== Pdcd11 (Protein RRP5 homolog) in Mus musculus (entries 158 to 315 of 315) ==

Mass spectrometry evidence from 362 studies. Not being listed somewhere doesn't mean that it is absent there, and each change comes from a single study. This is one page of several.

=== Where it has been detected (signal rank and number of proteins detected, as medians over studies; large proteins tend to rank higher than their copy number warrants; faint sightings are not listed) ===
small intestine epithelium  rank 3200 of 4900 (1 study)
blood myeloid cells  rank 3600 of 6000 (1 study)
pancreatic cancer cells  rank 3900 of 7100 (1 study)
Paneth cells  rank 3100 of 4600 (1 study)
Paneth cells (Mus musculus with Salmonella enterica)  rank 3200 of 4600 (1 study)
kidney glomerulus  rank 4500 of 8800 (1 study)
podocytes  rank 4200 of 7400 (1 study)
liver sinusoidal endothelial cells  rank 4000 of 6500 (1 study)
mini-oocytes  rank 3900 of 6000 (1 study)
proximal colon  rank 3900 of 5900 (1 study)
distal colon  rank 4000 of 6000 (1 study)
splenic red pulp macrophages  rank 4200 of 6400 (1 study)
thoracic aorta  rank 4700 of 7900 (1 study)
prefrontal cortex  rank 4200 of 6200 (1 study)
small intestine  rank 4500 of 6900 (1 study)
peritoneal macrophages  rank 4500 of 6800 (1 study)
hippocampus  rank 5400 of 8400 (1 study)
cerebral cortex  rank 6000 of 8600 (1 study)

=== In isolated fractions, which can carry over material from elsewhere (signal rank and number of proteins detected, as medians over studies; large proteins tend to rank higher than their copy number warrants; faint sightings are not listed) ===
epiblast stem cells, chromatin  rank 89 of 4000 (1 study)
pluripotent stem cells, chromatin  rank 110 of 5600 (1 study)
early differentiated embryonic stem cells, chromatin  rank 100 of 4200 (1 study)
embryonic stem cells, mitotic chromosomes  rank 97 of 3100 (1 study)
primary hepatocytes, culture medium  rank 96 of 2900 (1 study)
embryonic stem cells, chromatin  rank 120 of 3400 (6 studies, 51 to 350)
embryonic stem cells, nucleus  rank 170 of 4200 (3 studies, 43 to 360)
iKras PDAC cells, RNA-bound proteins (OOPS interface)  rank 140 of 2200 (1 study)
leptotene/zygotene spermatocytes, chromatin  rank 150 of 1700 (1 study)
stem cells, chromatin  rank 350 of 4600 (1 study)
embryonic stem cells, nuclear extract  rank 360 of 3200 (2 studies, 120 to 590)
forebrain excitatory neurons, nucleus  rank 310 of 2100 (1 study)
placenta, extracellular vesicles  rank 300 of 1200 (1 study)
liver, pericentric heterochromatin  rank 410 of 2100 (1 study)
mesothelial cells, membranes  rank 690 of 6000 (1 study)
pancreas, soluble fraction  rank 700 of 4000 (1 study)
induced regulatory T cells, cell surface  rank 630 of 2400 (1 study)
embryonic stem cells, cytosol  rank 820 of 3300 (1 study)
C2C12 cells, nucleus  rank 1100 of 5800 (1 study)
small intestinal epithelial cells, membranes  rank 1300 of 6400 (1 study)

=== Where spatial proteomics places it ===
nucleus  liver, RAW264.7 cells
nucleus, non-chromatin  E14TG2a cells

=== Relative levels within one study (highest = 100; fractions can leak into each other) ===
liver 100, kidney 74, brain 46
blastocyst 100, morula 58, 8-cell embryo 54, late 1-cell embryo 23, down to late 2-cell embryo 11
liver pericentric heterochromatin 100, liver nucleus 30, brain pericentric heterochromatin 3, brain nucleus 1
BV-2 cells 100, microglia 30, cultured microglia 6
liver 100, kidney 68, brain 48
paw skin 100, dorsal root ganglion 13, dorsal spinal cord 5
fractions of neural stem cells: nucleus 100, whole 14, cytosol 7

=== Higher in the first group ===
mouse oocytes and preimplantation embryos | 8-cell embryo vs 4-cell embryo | 2.7x (n=3)
primary B cells from mouse lymph nodes, activated in culture | LPS + IL-4 stimulation vs naive | 4.1x (n=3)
primary B cells from mouse lymph nodes | activated vs naive | 3.6x (n=3)
CD19+ B cells sorted from lymph nodes of adult C57BL/6 mice | LPS and IL-4 (24 h) vs naive | 2.8x (n=3)
splenic CD23+ B cells from mice, purified and stimulated in vitro | TLR9 ligand added vs none, in wild-type B cells stimulated with anti-IgM and anti-CD40 | 1.4x (n=4)
splenic CD23+ B cells from mice, purified and stimulated in vitro | TLR9 ligand added vs none, in Rock1 knockout B cells stimulated with anti-IgM and anti-CD40 | 1.3x (n=4)
B cells purified from lymph nodes of adult C57BL/6 mice | anti-CD40 (40 h) vs naive | 2x (n=3)
B cells purified from lymph nodes of adult C57BL/6 mice | anti-CD40 + IL-4 (40 h) vs naive | 3x (n=3)
B cells purified from lymph nodes of adult C57BL/6 mice | anti-IgM (40 h) vs naive | 3.3x (n=3)
B cells purified from lymph nodes of adult C57BL/6 mice | anti-IgM + anti-CD40 (40 h) vs naive | 3.8x (n=3); this study has 2 more such comparisons
blastocysts from C57BL/6J female x PWK/PhJ male mice, cultured in vitro from 8-cell embryos vs full-grown oocytes of C57BL/6J female mice | blastocyst vs full-grown oocyte | quantified only in Blastocyst (n=2)
Ly6C-high CD11b-low monocytes (homeostatic osteoclast precursors) sorted from bone marrow of mice | chronic inflammation vs control, in CD11b-low precursors | 1.5x (n=4)
sorted CD45-intermediate B220-intermediate IgM-negative pro- and pre-B cell precursors from bone marrow of mice | leukemia with heterozygous mutant IL7R vs control pro/pre-B cells | 2.1x (n=3)
sorted CD45-intermediate B220-intermediate IgM-negative pro- and pre-B cell precursors from bone marrow of mice | leukemia with homozygous mutant IL7R vs control pro/pre-B cells | 2.3x (n=3)
brain of C57BL/6J mice | 4 weeks vs 1 week of age | 6.2x (n=9)
naive CD4 T cells sorted from lymph nodes of mice | 24 h anti-CD3/CD28 activation vs resting, wild type | 3.7x (n=3)
primary CD4+ T cells from mice transduced with an empty vector | CD3/CD28 activation for 24 h vs non-stimulated, empty vector | 1.6x (n=4)
primary CD4+ T cells from mice transduced with an empty vector | CD3/CD28 activation for 48 h vs non-stimulated, empty vector | 1.8x (n=4)
CD8+ T cells from wild-type mice | CD3/CD28 stimulation for 48 h vs not stimulated, Foxk1 knockout | 2.1x (n=4)
decellularized extracellular matrix of colon from mice | DSS colitis day 80 vs healthy | 1.5x (n=5)
EpCAM+ colonic epithelial cells sorted from distal colon of C57BL/6 mice | wild-type C. rodentium-attached cells (6 dpi) vs uninfected | 1.7x (n=3)
EpCAM+ colonic epithelial cells sorted from distal colon of C57BL/6 mice | CRM12 C. rodentium-attached cells (6 dpi) vs uninfected | 2x (n=3)
mouse embryonic fibroblasts and early iPSC colonies during reprogramming with Yamanaka factors | CYLD-deficient vs wild-type, day 3 of reprogramming | 1.6x (n=3)
mouse embryonic fibroblasts and early iPSC colonies during reprogramming with Yamanaka factors | CYLD-deficient vs wild-type, day 4 of reprogramming | 2x (n=3)
mouse embryonic fibroblasts and early iPSC colonies during reprogramming with Yamanaka factors | day 3 vs day 0 of reprogramming, wild-type | 1.7x (n=3)
mouse embryonic fibroblasts and early iPSC colonies during reprogramming with Yamanaka factors | day 3 vs day 0 of reprogramming, CYLD-deficient | 2x (n=3)
mouse E14Tg2a embryonic stem cells | serum/LIF steady state vs 2iL ground state | 1.6x (n=3)
mouse E14Tg2a embryonic stem cells | 2iL to serum/LIF for 3 days vs 2iL | 1.5x (n=3)
forepaws of mice | RDEB vs wild type, 3-4 weeks old | quantified only in RDEB 4 wk (n=3)
mouse HL-1 cardiomyocyte cells | hypoxia (10% O2) 48 h vs normoxia | 5.8x (n=3)
intestinal epithelial cells isolated from the colon of mice | wild-type Citrobacter rodentium infection vs uninfected | 2.6x (n=2)
kidney of male mice | ischemia-reperfusion injury vs sham, both on control diet | 1.7x (n=3)
kidney of male mice | ischemia-reperfusion injury vs sham, both on methionine-deprived diet | 1.6x (n=3)
liver of mice | liver-specific Lonp1 knockout vs wild type | 2.3x (n=3)
mouse MBEC4 brain microvascular endothelial cells | low arginine vs normal arginine medium, both with DMSO | 1.6x (n=3)
mouse MBEC4 brain microvascular endothelial cells | low arginine vs normal arginine medium, both with GCN2iB | 1.6x (n=3)
mouse embryonic fibroblast (MEF) cells | osmotic stress (sucrose 450 mosm/L, 24 h) vs control medium, both mock transfected | 1.5x (n=5)
allograft tumors of mouse melanoma cells grown in C57BL/6 mice | Ndufs4 knockout vs non-targeting control | 1.4x (n=4)
naive CD4+ T cells purified from spleens of mice | 24 h activation with anti-CD3/CD28 vs resting, young mice | 5.2x (n=3)
mouse NIH-3T3 fibroblasts | valinomycin with oleic acid vs valinomycin alone | 1.9x (n=3)
cultured NG2-positive pericytes from mouse skin | siRNA knockdown vs negative control siRNA | 1.5x (n=3)
sorted male germ cells from mouse testis | round spermatids vs late diplotene spermatocytes | 2x (n=3)

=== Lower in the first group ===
splenic follicular B cells from mice, sorted and activated in culture with anti-IgM and IL-4 for 24 h | Myc knockout vs control | 1.7x (n=3)
primary B cells from mouse lymph nodes | MYCi361 vs untreated, both activated | 1.5x (n=3)
membrane fraction of bone marrow cells from INR leukemic mice co-cultured with bone marrow endothelial cells | Compound 27 Elovl1 inhibitor (7 days) vs vehicle | 1.9x (n=3)
EpCAM+ colonic epithelial cells sorted from distal colon of C57BL/6 mice | C. rodentium-attached vs non-attached cells, wild-type infection at 6 dpi | 2.2x (n=3)
EpCAM+ colonic epithelial cells sorted from distal colon of C57BL/6 mice | C. rodentium-attached vs non-attached cells, CRM12 infection at 6 dpi | 1.6x (n=3)
cultured mouse cells with mutant ZNG1 vs cultured mouse cells with wild-type ZNG1 | ZNG1 mutant vs wild type, both with Beng50 | 2.1x (n=4)
cultured dorsal root ganglion explants of adult wild-type mice | oxaliplatin (50 uM, 48 h) vs vehicle | 1.9x (n=4)
cultured dorsal root ganglion explants of adult wild-type mice | oxaliplatin (25 uM, 48 h) vs vehicle | 2.2x (n=4)
chromatin purified by SPACE from 46C mouse embryonic stem cells | 2i + LIF medium vs serum + LIF medium | 2.2x (n=2)
neutrophils differentiated from mouse Hoxb8 cells for 4 days vs mouse Hoxb8 cell-derived progenitors, before differentiation | day 4 neutrophils vs day 0 progenitors, control cells | 6.6x (n=3)
mini-gut organoids grown from mouse Lgr5+ intestinal stem cells in Matrigel | differentiated enterocyte-like state (Wnt inhibition with IWP-2) vs crypt-like state (Wnt stimulation with CHIR99021) | 2.6x (n=3)
mini-gut organoids grown in Matrigel from mouse Lgr5+ intestinal stem cells | differentiated (Wnt inhibition, IWP-2) vs crypt-like (Wnt stimulation, CHIR99021) | 2.6x (n=3)
mouse kidney medullary (KM) cells | ethanol vs untreated, in wild-type cells | 2.4x (n=3)
mouse kidney medullary (KM) cells | ethanol vs untreated, in Bbs4 knockout cells | 3x (n=3)
Slc33a1 knockout KPK mouse lung cancer cells | Slc33a1 knockout with empty vector vs Slc33a1 cDNA add-back | 1.4x (n=3)
macrophages differentiated in culture from mouse Hoxb8 progenitors with M-CSF | poly(I:C) (10 µg/ml, 24 h) vs untrained | 2x (n=4)
mouse NIH-3T3 fibroblasts | valinomycin vs vehicle | 5.3x (n=3)
oocytes isolated from mouse ovaries | postnatal day 5 vs day 2 | 1.9x (n=6)
oocytes isolated from mouse ovaries | postnatal day 15 vs day 10 | quantified only in P10 (n=6)
primary myoblasts isolated from mouse gastrocnemius muscle and expanded in culture | ERK inhibitor (24 h) vs DMSO | 1.8x (n=3)
right ventricle of mice | Pkp2 conditional knockout vs control | 1.6x (n=5)

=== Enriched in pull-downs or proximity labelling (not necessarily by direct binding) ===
RNA-bound peptides from brain cells of 12-week-old wild-type and R6/2 Huntington's disease model mice | UV cross-linked vs non-cross-linked, R6/2 model | quantified only in HD UV (n=5)
streptavidin pull-downs of biotinylated proteins from BV-2 mouse microglia expressing TurboID alone vs streptavidin pull-downs of biotinylated proteins from untransduced BV-2 mouse microglia | TurboID-expressing cells vs untransduced cells, both with biotin and PBS | 3.1x (n=3)
mitotic lysate pellet of metaphase-arrested mouse E14Tg2a embryonic stem cells | flow-sorted mitotic chromosomes vs mitotic lysate pellet | 4.7x (n=3)
V5-tag immunoprecipitations of degron-tagged p53 from mouse TC-1 embryonic stem cells | p53 pull-down (doxorubicin-activated p53) vs mock pull-down after p53 degradation | quantified only in p53 activated (n=3)
EU-RNA click-chemistry pull-downs from mouse embryonic stem cells | EU-labelled vs no-EU control, 0 h of NANOG degradation | 9.4x (n=3)
EU-RNA click-chemistry pull-downs from mouse embryonic stem cells | EU-labelled vs no-EU control, 2 h of NANOG degradation | 8x (n=3)
EU-RNA click-chemistry pull-downs from mouse embryonic stem cells | EU-labelled vs no-EU control, 6 h of NANOG degradation | 14x (n=3)
anti-FLAG pull-downs from nuclear extracts of mouse P19 cells expressing Trnp1 | FLAG-Trnp1 pull-down vs untagged Trnp1 control | 3.2x (n=3)
anti-EED pull-downs from mouse trophoblast stem cells | EED pull-down from wild-type vs Eed knockout cells | 3.8x (n=3)

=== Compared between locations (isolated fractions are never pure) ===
Mus musculus bone marrow monocytes | CD11b-high vs CD11b-low precursors, both from control mice | 1.6x lower (n=4)
Mus musculus | brain capillary fraction vs whole brain lysate | 3.9x higher (n=4)
Mus musculus | GFP-positive interneurons vs GFP-negative cells, both sham | 2.1x higher (n=6)
Mus musculus | villi vs crypts, both pair-fed | 2.2x lower (n=7)
Mus musculus | kidney vs brain | 1.6x higher (n=2)
Mus musculus | kidney vs brain | 1.4x higher (n=2)
Mus musculus | Lgr5-high cells vs Lgr5-low cells | 1.6x higher (n=12)
Mus musculus | liver vs brain | 2.2x higher (n=2)
Mus musculus | liver vs brain | 2.1x higher (n=2)
Mus musculus nuclear extract | lung vs liver, ZT7 | 4.8x lower (n=3)
mouse neural stem cells | nucleus vs whole cell input | 6.9x higher (n=4)
mouse neural stem cells | nucleus vs cytosol | 12x higher (n=4)
Mus musculus | pDC vs cDC1 | 1.8x lower (n=4)
Mus musculus T-cell blasts | TIS vs parental cell lysate | 130x lower (n=3)
Mus musculus T-cell blasts | TIS vs parental cell lysate | 8.4x lower (n=3)
Mus musculus T-cell blasts | exosomes vs parental cell lysate | 8.3x lower (n=3)

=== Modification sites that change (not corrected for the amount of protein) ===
S1149 phosphorylation (Q6NS46): Erk1-knockout, Erk2-null mouse embryonic stem cells expressing analogue-sensitive Erk2 Q103A and inducible cRAF-ErT2 | 4OHT induction of cRAF-ErT2 (2 h) vs non-induced, both with DMSO | 1.6x higher (n=3)
S1468 phosphorylation (Q6NS46): 3T3-L1 adipocytes differentiated in culture from fibroblasts | insulin stimulation vs no insulin, both untreated | 6.2x higher (n=4)
S1468 phosphorylation (Q6NS46): mouse 3T3-L1 adipocytes differentiated in culture | insulin (100 nM, 10 min) vs no insulin, in control cells | 4x higher (n=6)
S1468 phosphorylation (Q6NS46): mouse 3T3-L1 adipocytes differentiated in culture | insulin (100 nM, 10 min) vs no insulin, in dexamethasone-treated cells | 3x higher (n=4)
S1468 phosphorylation (Q6NS46): mouse 3T3-L1 adipocytes differentiated in culture | insulin (100 nM, 10 min) vs no insulin, in MPQ-treated cells | 4.4x higher (n=4)
S1468 phosphorylation (Q6NS46): mouse 3T3-L1 adipocytes differentiated in culture | insulin (100 nM, 10 min) vs no insulin, in antimycin A-treated cells | 2.7x higher (n=4); this study has 2 more such comparisons
S1468 phosphorylation (Q6NS46): mouse Ba/F3 pro-B cells expressing JAK2 | JAK2 V617F vs wild-type JAK2, both untreated | 1.8x higher (n=4)
S1468 phosphorylation (Q6NS46): mouse Ba/F3 pro-B cells expressing JAK2 | EPO vs untreated, wild-type JAK2 | 1.8x higher (n=4)
S1468 phosphorylation (Q6NS46): mouse Ba/F3 pro-B cells expressing JAK2 | ruxolitinib and EPO vs EPO alone, wild-type JAK2 | 2.1x lower (n=4)
S1468 phosphorylation (Q6NS46): ULK1/ULK2 double knockout mouse embryonic fibroblasts | HBSS starvation (1 h) vs fed DMEM, in ULK1-re-expressing cells | 2.7x lower (n=5)
S1468 phosphorylation (Q6NS46): mouse embryonic stem cells (E14TG2a) differentiated towards epiblast-like cells | 6 h of epiblast-like cell induction vs untreated | 2.6x higher (n=4)
S1468 phosphorylation (UID44464): mouse IB10 embryonic stem cells | 0.1 Gy X-rays vs unirradiated, 24 h after irradiation | 2x higher (n=6)
S1468 phosphorylation (Q6NS46): hippocampus of adult male C57BL/6N mice | pilocarpine-induced status epilepticus vs mock treatment, both 4 h after, diazepam given to both | 1.4x higher (n=4)
S1468 phosphorylation (Q6NS46): quiescent primary lung fibroblasts from mice, grown to confluence in culture | 450 mOsm/l medium vs 350 mOsm/l control, both at 37 °C | 1.5x lower (n=2)
S1468 phosphorylation (Q6NS46): quiescent primary lung fibroblasts from mice, grown to confluence in culture | 32 °C vs 37 °C, both in 350 mOsm/l medium | 2.1x lower (n=2)
S1468 phosphorylation (Q6NS46): mouse NMuMG mammary epithelial cells stably expressing the indicated construct | Fgfr2 lacking exon 18 overexpression vs GFP | 1.7x higher (n=4)
S1468 phosphorylation (Q6NS46): mouse NMuMG mammary epithelial cells stably expressing the indicated construct | Fgfr2 lacking exon 18 vs full-length Fgfr2 | 2.1x higher (n=4)
S1470 phosphorylation (Q6NS46): mouse 3T3-L1 adipocytes differentiated in culture | chronic insulin vs untreated, both insulin-stimulated | 1.5x lower (n=4)
S1470 phosphorylation (Q6NS46): mouse Ba/F3 pro-B cells expressing JAK2 | JAK2 V617F vs wild-type JAK2, both untreated | 1.7x higher (n=4)
S1470 phosphorylation (Q6NS46): mouse Ba/F3 cells expressing FLT3-ITD with the insertion in the juxtamembrane domain | quizartinib (24 h) vs untreated | 4.5x lower (n=4)
S1490 phosphorylation (Q6NS46): quiescent primary lung fibroblasts from mice, grown to confluence in culture | 450 mOsm/l medium vs 350 mOsm/l control, both at 37 °C | 1.6x lower (n=2)
S165 phosphorylation (Q6NS46): ULK1/ULK2 double knockout mouse embryonic fibroblasts | HBSS starvation (1 h) vs fed DMEM, in ULK1-re-expressing cells | 2.4x lower (n=5)
S7 phosphorylation (Q6NS46): mouse embryonic stem cells grown in SILAC medium | etoposide (0.5 µM, 4 h) vs untreated | 2.9x lower (n=2)